# fliP Flagellar biosynthetic protein FliP, Pseudomonas aeruginosa [Q51468]

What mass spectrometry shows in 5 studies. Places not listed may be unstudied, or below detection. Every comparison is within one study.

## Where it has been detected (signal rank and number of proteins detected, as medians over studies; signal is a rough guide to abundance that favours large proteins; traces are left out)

- cultured cells [#2300 of 4200 (2 studies, 2100 to 2400)]
- cultured cells (Pseudomonas aeruginosa with Pseudomonas phage WCHPA-P1) [#2100 of 3400 (1 study)]

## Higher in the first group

- carbenicillin (4 h) vs untreated 4 h control [Pseudomonas aeruginosa clinical isolate LESB58 grown in cation-adjusted Mueller-Hinton broth]: 1.7x (n=4)
- 10 µM D3 vs DMSO [Pseudomonas aeruginosa PAO1 cells]: 1.6x (n=4)

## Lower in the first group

- nutrient-replete growth vs 48 h nitrogen starvation [Pseudomonas aeruginosa UCBPP-PA14 cells in MOPS minimal medium]: 2x (n=4)